**Adenylate cyclase (cyaA), Escherichia coli**

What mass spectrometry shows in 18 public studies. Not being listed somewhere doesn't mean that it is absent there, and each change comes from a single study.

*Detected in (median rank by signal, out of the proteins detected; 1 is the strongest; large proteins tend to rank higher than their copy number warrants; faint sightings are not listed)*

cultured cells (Escherichia coli with Escherichia virus T7): no. 1100 of 2700 (1 study)
cultured cells: no. 1300 of 2200 (12 studies, middle half 1100 to 1400)

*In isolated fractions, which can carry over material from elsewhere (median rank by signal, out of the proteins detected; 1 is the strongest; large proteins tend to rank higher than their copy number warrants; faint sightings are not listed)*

cultured cells, protein aggregates: no. 51 of 2400 (1 study)
cultured cells, membrane vesicles, gradient fraction 10: no. 320 of 1100 (1 study)
cultured cells, membrane vesicles: no. 380 of 1500 (1 study)
cultured cells, membrane vesicles, gradient fraction 8: no. 460 of 2000 (1 study)
cultured cells, membrane vesicles, gradient fraction 7: no. 550 of 2000 (1 study)

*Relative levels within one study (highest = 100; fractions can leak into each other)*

fractions of cultured cells: membrane vesicles, gradient fraction 8 100, membrane vesicles 96, membrane vesicles, gradient fraction 10 84, membrane vesicles, gradient fraction 7 82, down to membrane vesicles, gradient fraction 3 55

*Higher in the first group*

CP4-57 prophage deletion vs wild type, mid-log in LB, in Escherichia coli MG1655 cultures: 1.8× (n=3)
ssrA deletion vs wild type, mid-log in LB, in Escherichia coli MG1655 cultures: 1.7× (n=3)
aerobic vs anaerobic growth, wild type, in uropathogenic Escherichia coli CFT073 cells grown in MOPS glucose minimal medium: 1.7× (n=3)
90 min outgrowth vs stationary phase (0 min), in Escherichia coli K-12 cells growing in LB: 13× (n=2)
sdsR deletion vs wild type, in Escherichia coli K-12 MG1655 cells grown in Gutnick minimal medium and nitrogen-starved for 24 h: 1.4× (n=3)
5x rnpA49 amplification vs rnpA49 parent, both at 30 C, in Escherichia coli K-12 MG1655 cultures: 1.5× (n=2)
5x rnpA49 amplification vs rnpA49 parent, both at 40 C, in Escherichia coli K-12 MG1655 cultures: 1.8× (n=2)

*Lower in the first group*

editing-deficient IleRS vs wild-type IleRS, both with clpB deletion and norvaline added, in Escherichia coli K-12 cells: 1.8× (n=4)
norvaline added vs no addition, editing-deficient IleRS with clpB deletion, in Escherichia coli K-12 cells: 1.5× (n=4)
tolC ybjP double deletion vs wild type, stationary phase, in Escherichia coli BW25113 cells grown in Mueller Hinton broth, stationary phase: 1.5× (n=3)